Primary metabolites in the edible part of Gala apple (Malus domestica)

Gala apples bought at a grocery store were cored, washed, chopped, freeze-dried and ground to a powder. The powder was profiled for small polar primary metabolites such as sugars, organic acids and amino acids by gas chromatography with time-of-flight mass spectrometry after chemical derivatization. The study is a pilot survey of common raw foods.

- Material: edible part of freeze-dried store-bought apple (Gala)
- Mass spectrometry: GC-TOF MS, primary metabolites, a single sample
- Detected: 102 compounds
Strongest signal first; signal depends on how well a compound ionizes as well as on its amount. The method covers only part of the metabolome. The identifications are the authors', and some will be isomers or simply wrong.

| rank | compound |
| --- | --- |
| 1 | Fructose |
| 2 | Glucose |
| 3 | Malic acid |
| 4 | Sucrose |
| 5 | Tyrosine |
| 6 | Phenylalanine |
| 7 | Aspartic acid |
| 8 | Quinic acid |
| 9 | Glucose 1-phosphate |
| 10 | Citrulline |
| 11 | Palmitic acid |
| 12 | Phosphate |
| 13 | 1-Kestose |
| 14 | UDP-glucuronic acid |
| 15 | 6-Deoxyglucose |
| 16 | Maltose |
| 17 | Citramalic acid |
| 18 | Glucuronic acid |
| 19 | Raffinose |
| 20 | Shikimic acid |
| 21 | Melibiose |
| 22 | Dehydroascorbic acid |
| 23 | Ribose |
| 24 | Arabitol |
| 25 | Lyxitol |
| 26 | N-Acetylmannosamine |
| 27 | Fucose |
| 28 | Ornithine |
| 29 | beta-Sitosterol |
| 30 | Cellobiose |
| 31 | Glycerol |
| 32 | Trehalose |
| 33 | Lysine |
| 34 | Xylitol |
| 35 | Ascorbic acid |
| 36 | Threonic acid |
| 37 | Galactinol |
| 38 | Gentiobiose |
| 39 | Isocitric acid |
| 40 | Adenosine |
| 41 | 1,6-Anhydro-D-galactose |
| 42 | Arachidic acid |
| 43 | Maleic acid |
| 44 | Itaconic acid |
| 45 | Chlorogenic acid |
| 46 | Epicatechin |
| 47 | Myristic acid |
| 48 | 3-Cyanoalanine |
| 49 | Octadecanol |
| 50 | Heptadecanoic acid |
| 51 | Levoglucosan |
| 52 | Pentitol |
| 53 | N-Acetylgalactosamine |
| 54 | Pyrophosphate |
| 55 | Methionine |
| 56 | Linoleic acid |
| 57 | Glycerol 2-phosphate |
| 58 | Maltotriose |
| 59 | Urea |
| 60 | Glucose 6-phosphate |
| 61 | Nicotinic acid |
| 62 | MG 18:0 |
| 63 | Glucaric acid |
| 64 | Glycine |
| 65 | Squalene |
| 66 | beta-Alanine |
| 67 | Panose |
| 68 | 2-Deoxyerythritol |
| 69 | Mucic acid |
| 70 | 2-Ketoisocaproic acid |
| 71 | Glycerol 3-phosphate |
| 72 | MG 16:0 |
| 73 | Phosphoethanolamine |
| 74 | Ribonic acid |
| 75 | N-Acetylputrescine |
| 76 | Dihydroxyacetone |
| 77 | Uracil |
| 78 | Gluconic acid |
| 79 | Inositol 4-phosphate |
| 80 | Melezitose |
| 81 | alpha-Tocopherol |
| 82 | Hydroquinone |
| 83 | Erythrono-1,4-lactone |
| 84 | Salicylic acid |
| 85 | Hexacosanoic acid |
| 86 | 2,5-Dihydroxypyrazine |
| 87 | Spermidine |
| 88 | Ferulic acid |
| 89 | Nicotinamide |
| 90 | Linoleic acid methyl ester |
| 91 | Erythrose |
| 92 | Ribulose 5-phosphate |
| 93 | Malonic acid |
| 94 | Methylmaleic acid |
| 95 | Uric acid |
| 96 | 5'-Methylthioadenosine |
| 97 | Arbutin |
| 98 | Glutamyl-valine |
| 99 | Trisaccharide |
| 100 | Coniferin |
| 101 | Uridine |
| 102 | 2,3-Dihydroxybutanoic acid |

Fructose, glucose, malic acid and sucrose are prominent, and quinic, shikimic and chlorogenic acids with epicatechin reflect the shikimate and phenylpropanoid metabolism typical of apple. GC-MS signal depends on derivatization and fragmentation, so ranks between compound classes are only approximate.